== glmU (Bifunctional protein GlmU) in Pseudomonas putida ==

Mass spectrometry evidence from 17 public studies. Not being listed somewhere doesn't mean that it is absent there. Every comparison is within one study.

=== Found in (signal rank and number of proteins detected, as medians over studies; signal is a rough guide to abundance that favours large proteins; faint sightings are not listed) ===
  cultured cells  no. 380 of 2000 (16 studies, middle half 350 to 430)

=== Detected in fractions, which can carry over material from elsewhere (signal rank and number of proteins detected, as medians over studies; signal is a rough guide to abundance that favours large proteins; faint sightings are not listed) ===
  cultured cells, membranes  no. 250 of 2400 (1 study)

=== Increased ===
  isoprenol vs no isoprenol, in Pseudomonas putida KT2440 strain HGL0496 cultured in M9 glucose medium: 1.9-fold (n=3)
  isoprenol vs no isoprenol, in Pseudomonas putida KT2440 strain HGL0500 cultured in M9 glucose medium: 2-fold (n=3)
  CRISPRi of PP_0812, PP_4189 vs control strain, in Pseudomonas putida KT2440 isoprenol-producing CRISPRi strains: 1.5-fold (n=3)
  CRISPRi of PP_0813, PP_0814, PP_1769 vs control strain, in Pseudomonas putida KT2440 isoprenol-producing CRISPRi strains: 1.6-fold (n=3)

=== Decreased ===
  gacA deletion vs parent strain, in engineered Pseudomonas putida KT2440 strain 2162 cells: 2.2-fold (n=4)
  evolved strain LSM1 vs parental strain JE3692, both in glucose minimal medium, in cells of engineered Pseudomonas putida KT2440 strains: 2-fold (n=4)
  evolved strain LSM1 vs parental strain JE3692, both in high sugar mixture medium, in cells of engineered Pseudomonas putida KT2440 strains: 1.6-fold (n=4)
  acetate-evolved clone vs parental strain, both grown in 100 mM acetate, in genome-reduced Pseudomonas putida KT2440 SEM1.4 cells grown on acetate minimal medium: 1.8-fold (n=4)
  gacA E197K and fabB L77P double mutant vs parental strain, both grown in 100 mM acetate, in genome-reduced Pseudomonas putida KT2440 SEM1.4 cells grown on acetate minimal medium: 1.7-fold (n=4)